## Gossypium hirsutum LOC107910595 Pectinesterase

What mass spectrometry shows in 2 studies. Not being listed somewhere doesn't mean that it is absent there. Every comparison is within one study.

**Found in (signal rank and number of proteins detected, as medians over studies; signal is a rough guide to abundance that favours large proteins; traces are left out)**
* mature pollen | no. 130 of 4400 (1 study)
* pollen | no. 150 of 810 (1 study)
* pollen, binucleate microspore stage | no. 980 of 4500 (1 study)
* pollen, uninucleate microspore stage | no. 2400 of 4400 (1 study)